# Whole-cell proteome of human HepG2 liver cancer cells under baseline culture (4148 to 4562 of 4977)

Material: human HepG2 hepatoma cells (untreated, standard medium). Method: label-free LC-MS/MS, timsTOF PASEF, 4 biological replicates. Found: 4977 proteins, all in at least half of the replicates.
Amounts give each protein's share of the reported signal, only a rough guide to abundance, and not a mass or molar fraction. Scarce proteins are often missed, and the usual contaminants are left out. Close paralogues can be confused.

4148. PLCB1 | 13 ppm
4149. KIF16B | 13 ppm
4150. ALKBH1 | 13 ppm
4151. MIER1 | 13 ppm
4152. UBXN6 | 13 ppm
4153. NFATC2 | 13 ppm
4154. PLEKHA6 | 13 ppm
4155. ANKMY2 | 13 ppm
4156. GBP2 | 13 ppm
4157. CYB5R1 | 13 ppm
4158. SENP5 | 13 ppm
4159. SPNS1 | 13 ppm
4160. DNAJC21 | 13 ppm
4161. UBE2H | 13 ppm
4162. SMAD2 | 13 ppm
4163. ASAP3 | 13 ppm
4164. RANBP10 | 13 ppm
4165. PACS1 | 13 ppm
4166. CTDSP1 | 13 ppm
4167. GRB7 | 12 ppm
4168. CRCP | 12 ppm
4169. PCLO | 12 ppm
4170. TBC1D5 | 12 ppm
4171. NKAP | 12 ppm
4172. ITM2C | 12 ppm
4173. RGN | 12 ppm
4174. H2AC6 | 12 ppm
4175. GGA3 | 12 ppm
4176. CIAO2A | 12 ppm
4177. KLB | 12 ppm
4178. TOR1B | 12 ppm
4179. MISP | 12 ppm
4180. PUS10 | 12 ppm
4181. PIK3C3 | 12 ppm
4182. ARID1B | 12 ppm
4183. NISCH | 12 ppm
4184. NADK | 12 ppm
4185. DGKK | 12 ppm
4186. SLC35B2 | 12 ppm
4187. DGUOK | 12 ppm
4188. MPG | 12 ppm
4189. TP53BP1 | 12 ppm
4190. VMA22 | 12 ppm
4191. COQ5 | 12 ppm
4192. GSTCD | 12 ppm
4193. RAB22A | 12 ppm
4194. PYCR3 | 12 ppm
4195. TFIP11 | 12 ppm
4196. BLOC1S5 | 12 ppm
4197. MANBA | 12 ppm
4198. STK38 | 12 ppm
4199. MEPCE | 12 ppm
4200. WBP4 | 12 ppm
4201. ALG9 | 12 ppm
4202. CRADD | 12 ppm
4203. CHM | 12 ppm
4204. PCSK9 | 12 ppm
4205. ATPAF2 | 12 ppm
4206. OTULIN | 12 ppm
4207. ACTN3 | 12 ppm
4208. PPL | 12 ppm
4209. COLGALT2 | 12 ppm
4210. CEP250 | 12 ppm
4211. TDP1 | 12 ppm
4212. ANAPC4 | 12 ppm
4213. C14orf119 | 12 ppm
4214. ORC6 | 12 ppm
4215. MTG1 | 12 ppm
4216. SMYD2 | 12 ppm
4217. POLR2L | 12 ppm
4218. OTUD7B | 12 ppm
4219. TBCK | 12 ppm
4220. MAP2K2 | 12 ppm
4221. TRMT10A | 12 ppm
4222. RAB24 | 12 ppm
4223. LRRC57 | 12 ppm
4224. BRD3 | 12 ppm
4225. FKBP7 | 12 ppm
4226. RHOT1 | 12 ppm
4227. LIMD2 | 12 ppm
4228. NCOA4 | 12 ppm
4229. VPS16 | 12 ppm
4230. DCAF11 | 12 ppm
4231. GNG10 | 12 ppm
4232. DDB2 | 12 ppm
4233. POLG | 12 ppm
4234. SLC16A3 | 12 ppm
4235. KLC2 | 12 ppm
4236. GPAA1 | 12 ppm
4237. DSN1 | 12 ppm
4238. ELP4 | 12 ppm
4239. TMED1 | 12 ppm
4240. XXYLT1 | 12 ppm
4241. ADAM17 | 12 ppm
4242. GDPD1 | 12 ppm
4243. TSSC4 | 12 ppm
4244. IQSEC1 | 12 ppm
4245. RNF34 | 12 ppm
4246. PNPLA6 | 12 ppm
4247. EXOC5 | 12 ppm
4248. CYFIP2 | 12 ppm
4249. CIB1 | 12 ppm
4250. TTC17 | 12 ppm
4251. SPTBN5 | 12 ppm
4252. CHMP7 | 12 ppm
4253. GLT8D1 | 12 ppm
4254. GFER | 12 ppm
4255. WDR91 | 12 ppm
4256. ELOVL2 | 12 ppm
4257. STAT2 | 12 ppm
4258. UNC13D | 12 ppm
4259. MYO1D | 12 ppm
4260. ACTA2 | 12 ppm
4261. CRYZL1 | 12 ppm
4262. NDUFAF1 | 12 ppm
4263. PINX1 | 12 ppm
4264. VPS36 | 11 ppm
4265. PMF1 | 11 ppm
4266. EXOC6B | 11 ppm
4267. METTL13 | 11 ppm
4268. CDC20 | 11 ppm
4269. PUM2 | 11 ppm
4270. TTL | 11 ppm
4271. STAG2 | 11 ppm
4272. HSDL1 | 11 ppm
4273. ABCB10 | 11 ppm
4274. MBLAC2 | 11 ppm
4275. KIF1A | 11 ppm
4276. RACGAP1 | 11 ppm
4277. MAP3K7 | 11 ppm
4278. NUMB | 11 ppm
4279. FCHSD2 | 11 ppm
4280. RAB11FIP1 | 11 ppm
4281. LEMD3 | 11 ppm
4282. MARCHF5 | 11 ppm
4283. SETD6 | 11 ppm
4284. ANK2 | 11 ppm
4285. KNSTRN | 11 ppm
4286. PATL1 | 11 ppm
4287. PI4K2A | 11 ppm
4288. DMAC2 | 11 ppm
4289. SLC4A2 | 11 ppm
4290. ALDH1L2 | 11 ppm
4291. PLXNB1 | 11 ppm
4292. CFAP36 | 11 ppm
4293. ATM | 11 ppm
4294. CTCF | 11 ppm
4295. UPF3B | 11 ppm
4296. MCRIP2 | 11 ppm
4297. FANCI | 11 ppm
4298. CA5A | 11 ppm
4299. ITFG1 | 11 ppm
4300. WDR81 | 11 ppm
4301. MED15 | 11 ppm
4302. SUGP2 | 11 ppm
4303. ACOT8 | 11 ppm
4304. USP1 | 11 ppm
4305. MYH11 | 11 ppm
4306. SINHCAF | 11 ppm
4307. UQCC4 | 11 ppm
4308. RIPOR1 | 11 ppm
4309. SORBS1 | 11 ppm
4310. DUS1L | 11 ppm
4311. CEP162 | 11 ppm
4312. SPART | 11 ppm
4313. ITPRID2 | 11 ppm
4314. CFI | 11 ppm
4315. APOOL | 11 ppm
4316. TCF12 | 11 ppm
4317. NARF | 11 ppm
4318. MID1IP1 | 11 ppm
4319. PRPS1L1 | 11 ppm
4320. CCND1 | 11 ppm
4321. FRMD3 | 11 ppm
4322. UBE2D1 | 11 ppm
4323. WASHC5 | 11 ppm
4324. GTF2H2 | 11 ppm
4325. GPATCH1 | 11 ppm
4326. PCNT | 11 ppm
4327. RBM38 | 11 ppm
4328. ID1 | 11 ppm
4329. ALKBH7 | 11 ppm
4330. PPM1H | 11 ppm
4331. RPF1 | 11 ppm
4332. CARD9 | 11 ppm
4333. DMAC2L | 11 ppm
4334. BRCA2 | 11 ppm
4335. ECD | 11 ppm
4336. NBAS | 11 ppm
4337. POMK | 11 ppm
4338. TUT1 | 11 ppm
4339. ELMOD2 | 11 ppm
4340. COQ3 | 11 ppm
4341. INTS9 | 11 ppm
4342. PREPL | 11 ppm
4343. RAP1B | 11 ppm
4344. ARK2N | 11 ppm
4345. CENPF | 11 ppm
4346. CLIP2 | 11 ppm
4347. ACP6 | 11 ppm
4348. CHAF1B | 11 ppm
4349. PSMB10 | 11 ppm
4350. FBXO3 | 11 ppm
4351. SIRT3 | 11 ppm
4352. WDR11 | 11 ppm
4353. PALM | 11 ppm
4354. APOO | 11 ppm
4355. MTPAP | 10 ppm
4356. FAM91A1 | 10 ppm
4357. BTN2A1 | 10 ppm
4358. TBC1D23 | 10 ppm
4359. CBX4 | 10 ppm
4360. DUSP11 | 10 ppm
4361. BLTP3B | 10 ppm
4362. CFAP44 | 10 ppm
4363. PGK2 | 10 ppm
4364. TXNL4B | 10 ppm
4365. AHCYL2 | 10 ppm
4366. INTS11 | 10 ppm
4367. NOP53 | 10 ppm
4368. CAVIN1 | 10 ppm
4369. PCK1 | 10 ppm
4370. RPS6KA4 | 10 ppm
4371. SIL1 | 10 ppm
4372. ASCC2 | 10 ppm
4373. ARFGEF3 | 10 ppm
4374. GEMIN4 | 10 ppm
4375. VPS37C | 10 ppm
4376. NME6 | 10 ppm
4377. RMND5A | 10 ppm
4378. NAV2 | 10 ppm
4379. TEX10 | 10 ppm
4380. EPHB3 | 10 ppm
4381. RPS6KB1 | 10 ppm
4382. ERBIN | 10 ppm
4383. CHEK2 | 10 ppm
4384. SPIN1 | 10 ppm
4385. SEZ6L2 | 10 ppm
4386. ASB9 | 10 ppm
4387. PCIF1 | 10 ppm
4388. FAM98C | 10 ppm
4389. JAK1 | 10 ppm
4390. ARHGEF2 | 10 ppm
4391. DEF6 | 10 ppm
4392. HIKESHI | 10 ppm
4393. PARP10 | 10 ppm
4394. GOLT1B | 10 ppm
4395. NUP42 | 10 ppm
4396. TBPL1 | 10 ppm
4397. COMMD1 | 10 ppm
4398. GIT1 | 10 ppm
4399. DDX31 | 10 ppm
4400. PDRG1 | 10 ppm
4401. MGMT | 10 ppm
4402. NBN | 10 ppm
4403. STAU2 | 10 ppm
4404. KIAA1217 | 10 ppm
4405. SOS1 | 10 ppm
4406. TAF7 | 10 ppm
4407. INPPL1 | 10 ppm
4408. MTR | 10 ppm
4409. SRR | 9.9 ppm
4410. EP300 | 9.9 ppm
4411. ERRFI1 | 9.9 ppm
4412. TAMM41 | 9.9 ppm
4413. VPS33A | 9.9 ppm
4414. ACAP2 | 9.9 ppm
4415. SEMA3B | 9.9 ppm
4416. HEATR5B | 9.9 ppm
4417. PARP2 | 9.8 ppm
4418. WDR89 | 9.8 ppm
4419. MTFR1L | 9.8 ppm
4420. SUPT7L | 9.8 ppm
4421. RDH10 | 9.8 ppm
4422. PEX11B | 9.8 ppm
4423. FAM234A | 9.8 ppm
4424. AOX1 | 9.8 ppm
4425. GALK2 | 9.8 ppm
4426. SIRT1 | 9.8 ppm
4427. DRAP1 | 9.7 ppm
4428. MORC2 | 9.7 ppm
4429. TOP2A | 9.7 ppm
4430. ISCA1 | 9.7 ppm
4431. NFKBIE | 9.7 ppm
4432. PHC2 | 9.7 ppm
4433. CYP1A1 | 9.7 ppm
4434. OAS3 | 9.7 ppm
4435. CD99 | 9.7 ppm
4436. MTRF1L | 9.6 ppm
4437. NECAP1 | 9.6 ppm
4438. OGA | 9.6 ppm
4439. ZFAND1 | 9.6 ppm
4440. DNAAF2 | 9.6 ppm
4441. STX10 | 9.6 ppm
4442. MED17 | 9.6 ppm
4443. MAN2C1 | 9.6 ppm
4444. HEPACAM | 9.6 ppm
4445. KIAA1671 | 9.6 ppm
4446. CA9 | 9.6 ppm
4447. MINK1 | 9.5 ppm
4448. TXNDC11 | 9.5 ppm
4449. KATNA1 | 9.5 ppm
4450. LRCH3 | 9.5 ppm
4451. RRP36 | 9.5 ppm
4452. MTFP1 | 9.5 ppm
4453. INTS4 | 9.5 ppm
4454. SRFBP1 | 9.5 ppm
4455. UTP25 | 9.5 ppm
4456. H2BC12 | 9.5 ppm
4457. UBP1 | 9.4 ppm
4458. SPTLC3 | 9.4 ppm
4459. VWA1 | 9.4 ppm
4460. DHRS4L2 | 9.4 ppm
4461. SETD1A | 9.4 ppm
4462. USP9Y | 9.4 ppm
4463. UBR2 | 9.4 ppm
4464. POGLUT1 | 9.4 ppm
4465. MED22 | 9.3 ppm
4466. ECT2 | 9.3 ppm
4467. CASTOR2 | 9.3 ppm
4468. RIF1 | 9.3 ppm
4469. HJURP | 9.3 ppm
4470. ZC3H11A | 9.3 ppm
4471. ACYP1 | 9.3 ppm
4472. CEACAM1 | 9.3 ppm
4473. ADA | 9.3 ppm
4474. MAPK13 | 9.3 ppm
4475. SH3BP4 | 9.2 ppm
4476. NKTR | 9.2 ppm
4477. C4B | 9.2 ppm
4478. ARHGEF18 | 9.2 ppm
4479. SETX | 9.2 ppm
4480. UBA7 | 9.2 ppm
4481. FARS2 | 9.1 ppm
4482. CLMN | 9.1 ppm
4483. ZNF512 | 9.1 ppm
4484. MPC2 | 9.1 ppm
4485. ACTR6 | 9.1 ppm
4486. MLXIPL | 9.1 ppm
4487. RSRC1 | 9.1 ppm
4488. PTPMT1 | 9.1 ppm
4489. PHLDB1 | 9.1 ppm
4490. ANAPC5 | 9.1 ppm
4491. SMARCAL1 | 9.1 ppm
4492. DNAJC5 | 9.1 ppm
4493. EXT2 | 9 ppm
4494. THAP4 | 9 ppm
4495. FOXK2 | 9 ppm
4496. TSKU | 9 ppm
4497. ACBD6 | 9 ppm
4498. MECR | 9 ppm
4499. C2orf69 | 9 ppm
4500. ATP7B | 9 ppm
4501. CROT | 9 ppm
4502. B3GLCT | 9 ppm
4503. JUND | 8.9 ppm
4504. SNAP91 | 8.9 ppm
4505. ALKBH2 | 8.9 ppm
4506. TEPSIN | 8.9 ppm
4507. MON2 | 8.9 ppm
4508. NGLY1 | 8.9 ppm
4509. ATG101 | 8.9 ppm
4510. DUS2 | 8.9 ppm
4511. PTPN6 | 8.9 ppm
4512. PARG | 8.9 ppm
4513. SLC7A6OS | 8.9 ppm
4514. TTI2 | 8.8 ppm
4515. RPS6KB2 | 8.8 ppm
4516. PIP4P1 | 8.8 ppm
4517. CHD8 | 8.8 ppm
4518. RAB11A | 8.8 ppm
4519. CARNMT1 | 8.8 ppm
4520. FLVCR1 | 8.7 ppm
4521. RAB27A | 8.7 ppm
4522. SUN2 | 8.7 ppm
4523. QPCTL | 8.7 ppm
4524. SH3BP1 | 8.7 ppm
4525. RTN4IP1 | 8.7 ppm
4526. UFSP2 | 8.7 ppm
4527. SUMF1 | 8.7 ppm
4528. CES3 | 8.6 ppm
4529. PPFIBP2 | 8.6 ppm
4530. GRK3 | 8.6 ppm
4531. ANKLE2 | 8.6 ppm
4532. SNX33 | 8.5 ppm
4533. USP22 | 8.5 ppm
4534. INPP5B | 8.5 ppm
4535. EDEM3 | 8.5 ppm
4536. GGPS1 | 8.5 ppm
4537. MRTFB | 8.5 ppm
4538. RBM45 | 8.4 ppm
4539. KIF20A | 8.4 ppm
4540. CTSL | 8.4 ppm
4541. CC2D1A | 8.4 ppm
4542. LPIN2 | 8.4 ppm
4543. RNF25 | 8.4 ppm
4544. CRBN | 8.4 ppm
4545. TSR2 | 8.4 ppm
4546. ACD | 8.4 ppm
4547. DAGLB | 8.4 ppm
4548. ARAF | 8.4 ppm
4549. MED21 | 8.3 ppm
4550. CORO2A | 8.3 ppm
4551. PHC3 | 8.3 ppm
4552. SERPINA5 | 8.3 ppm
4553. CLIC6 | 8.3 ppm
4554. CYTH1 | 8.2 ppm
4555. HMCES | 8.2 ppm
4556. PNKP | 8.2 ppm
4557. DGLUCY | 8.2 ppm
4558. YPEL5 | 8.2 ppm
4559. WASHC4 | 8.2 ppm
4560. NEK3 | 8.2 ppm
4561. SMAD3 | 8.1 ppm
4562. RSBN1L | 8.1 ppm